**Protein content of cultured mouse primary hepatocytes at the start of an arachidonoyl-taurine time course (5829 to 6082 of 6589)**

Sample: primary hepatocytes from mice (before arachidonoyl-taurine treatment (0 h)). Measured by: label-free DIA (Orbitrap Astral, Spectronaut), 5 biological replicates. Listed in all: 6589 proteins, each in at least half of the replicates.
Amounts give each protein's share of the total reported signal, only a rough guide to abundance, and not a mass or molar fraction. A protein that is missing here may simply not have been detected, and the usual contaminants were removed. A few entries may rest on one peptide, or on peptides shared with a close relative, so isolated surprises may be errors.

symbol	share (ppm)	seen in
Rabggta	2.4	4/5
Taf11	2.4	5/5
Dgke	2.4	5/5
Abhd17c	2.4	5/5
Pnpla6	2.4	5/5
Tp53	2.4	5/5
Dip2c	2.4	5/5
Gemin5	2.4	5/5
Kiaa1671	2.3	5/5
Hpgd	2.3	5/5
Nrbp2	2.3	5/5
Nt5c2	2.3	5/5
Tnrc6a	2.3	5/5
Sp2	2.3	5/5
Dnajc2	2.3	5/5
Drap1	2.3	5/5
Anapc16	2.3	5/5
Kank3	2.3	5/5
Cep170b	2.3	5/5
Smg8	2.3	5/5
Uba5	2.3	5/5
Pxn	2.3	5/5
Phkg2	2.3	5/5
Dhx36	2.3	5/5
Akt2	2.3	5/5
Nsmce4a	2.3	5/5
Agpat1	2.3	4/5
Rps6kc1	2.3	5/5
LRWD1	2.3	5/5
Bag1	2.3	5/5
Fez2	2.3	5/5
Aldoc	2.3	5/5
Slc10a6	2.3	5/5
Fam20c	2.3	5/5
Elmo2	2.3	4/5
Atp7a	2.3	5/5
Gid8	2.3	5/5
Nubp2	2.3	5/5
Aak1	2.3	5/5
Trim47	2.3	5/5
Gimap5/Gimap3	2.3	5/5
Tssc4	2.3	5/5
Slc15a4	2.3	5/5
Itga7	2.3	5/5
Stat5b	2.3	5/5
Ptpn3	2.3	5/5
Tbc1d12	2.3	5/5
Prpsap2	2.3	5/5
Gng2	2.3	4/5
Ep400	2.3	5/5
Tmem184b	2.3	5/5
Eif4e2	2.3	5/5
Cdhr5	2.3	5/5
Med31	2.3	5/5
Bcar1	2.3	5/5
Ggt6	2.3	5/5
Smg7	2.3	3/5
Ids	2.3	5/5
Ap5z1	2.3	5/5
Eif4ebp2	2.3	5/5
Tmem30b	2.3	5/5
Cox10	2.3	5/5
Cep350	2.3	5/5
Cpn1	2.3	5/5
Spg11	2.3	5/5
Znf655	2.3	5/5
Pgcka1	2.3	5/5
Phf11	2.2	5/5
Nacc1	2.2	4/5
Cldn23	2.2	4/5
Commd1	2.2	5/5
Iffo2	2.2	5/5
Phf23	2.2	5/5
Smc6	2.2	5/5
Ap4s1	2.2	5/5
Taf5l	2.2	5/5
Prr14	2.2	5/5
Ehmt2	2.2	5/5
Map2k3	2.2	4/5
Srd5a1	2.2	5/5
S1pr1	2.2	5/5
Rasa2	2.2	5/5
Arfgap3	2.2	5/5
Hemk1	2.2	5/5
Pinx1	2.2	5/5
Q8R3Y5	2.2	5/5
Hyal1	2.2	4/5
Tgfbr2	2.2	5/5
Utp14b	2.2	4/5
Steap2	2.2	5/5
Akap10	2.2	5/5
Rtf2	2.2	5/5
Yju2	2.2	5/5
Commd4	2.2	5/5
Smap1	2.2	5/5
Samd9l	2.2	5/5
Lrrc40	2.2	5/5
Klf6	2.2	5/5
Pcmtd2	2.2	5/5
Mlkl	2.2	5/5
Adgrg3	2.2	5/5
Cabin1	2.2	5/5
Rnpc3	2.2	5/5
Cfhr2	2.2	4/5
Znf346	2.2	5/5
Anxa1	2.2	5/5
Rasa3	2.2	5/5
Ralbp1	2.2	5/5
Ifrd1	2.1	5/5
Med4	2.1	5/5
Asdurf	2.1	5/5
Pomgnt1	2.1	5/5
Pold2	2.1	5/5
Ppp1r9b	2.1	5/5
Lmbrd2	2.1	5/5
Pdpr	2.1	5/5
Sbf2	2.1	5/5
Birc6	2.1	5/5
Renbp	2.1	5/5
Tasor2	2.1	5/5
Tmem181a	2.1	5/5
Dnajc21	2.1	5/5
Cfdp1	2.1	5/5
Xpot	2.1	5/5
Hspbp1	2.1	5/5
Ppp4r1	2.1	5/5
Cnn2	2.1	4/5
Uaca	2.1	5/5
Ifi44	2.1	5/5
Snx24	2.1	5/5
Zcchc9	2.1	5/5
Cert1	2.1	5/5
Gjb2	2.1	5/5
Ppil2	2.1	5/5
Fnta	2.1	5/5
Pop4	2.1	5/5
Ppcs	2.1	4/5
Smim1	2.1	5/5
Lamb1	2.1	5/5
Znf318	2.1	5/5
Tfe3	2.1	5/5
B1ARW8	2.1	4/5
Slk	2.1	5/5
Git2	2.1	5/5
Aida	2.1	5/5
Litaf	2.1	5/5
Chsy3	2.1	5/5
Czib	2.1	5/5
Tarbp2	2.1	4/5
Pdpk1	2.1	5/5
Cd180	2.1	5/5
Noct	2.1	5/5
Pld2	2.1	5/5
Syne1	2	5/5
Tbcc	2	5/5
Myo5b	2	5/5
Dcp1a	2	5/5
Fbxo28	2	5/5
Per1	2	5/5
Get1	2	5/5
Nabp2	2	5/5
Gtpbp6	2	5/5
Inpp1	2	5/5
Rpl37	2	5/5
Dtnbp1	2	5/5
Tsen34	2	5/5
Sowahc	2	5/5
Upp1	2	5/5
Bptf	2	5/5
Abitram	2	5/5
Rnf6	2	5/5
Rasal2	2	5/5
Rnft1	2	5/5
Robo1	2	5/5
Cebpd	2	4/5
Ablim2	2	5/5
Tubgcp2	2	5/5
Ess2	2	4/5
Ell	2	5/5
Trak2	2	4/5
Slc19a2	2	5/5
Rsbn1l	2	5/5
Pigg	2	5/5
Dab2ip	2	5/5
Ap3s2	2	4/5
Mapkap1	2	5/5
Otud7b	2	5/5
Rbm43	2	5/5
Zdhhc3	2	5/5
Kmt2a	2	5/5
Bola2	2	5/5
Aven	2	5/5
Lrig1	2	5/5
Arhgap5	2	5/5
Lrrc32	2	5/5
Znf24	2	5/5
Tafazzin	2	5/5
Pou2f1	2	5/5
Mgat4b	2	5/5
Arrb2	2	5/5
Tmcc3	2	5/5
Dock4	2	5/5
Fam241a	2	5/5
Ndfip2	1.9	5/5
Polr3h	1.9	5/5
Snx13	1.9	5/5
Atg16l1	1.9	5/5
Nmt2	1.9	5/5
Acyp2	1.9	5/5
Cnnm4	1.9	5/5
Nhsl1	1.9	5/5
Ripor1	1.9	5/5
Optn	1.9	5/5
Vps51	1.9	5/5
Shroom1	1.9	5/5
Mkrn1	1.9	5/5
Upf3b	1.9	5/5
Znf385a	1.9	4/5
Rcor3	1.9	4/5
Wnk1	1.9	5/5
Pcnt	1.9	5/5
Cd93	1.9	5/5
Tmem242	1.9	4/5
R3hdm4	1.9	5/5
Ttc39b	1.9	5/5
Rybp	1.9	5/5
Dcp2	1.9	5/5
Vangl1	1.9	5/5
Zfp62	1.9	5/5
Cutal	1.9	3/5
Nrm	1.9	5/5
Atp11b	1.9	5/5
Psme3ip1	1.9	5/5
Spata16	1.9	4/5
Synrg	1.9	5/5
Lgr4	1.9	4/5
Tsc22d3	1.9	5/5
Mtatp6	1.9	4/5
Agrn	1.9	5/5
Asrgl1	1.9	5/5
Exoc3l2	1.9	5/5
Tbc1d22a	1.9	5/5
Fut8	1.9	5/5
Mlst8	1.9	5/5
Phc3	1.9	5/5
Tacc2	1.9	5/5
Trpm7	1.9	5/5
Mertk	1.9	4/5
Zfp646	1.9	5/5
Leng8	1.9	5/5
Mlx	1.9	5/5
Zfp644	1.9	5/5
Slc7a6os	1.9	5/5
Tjap1	1.9	5/5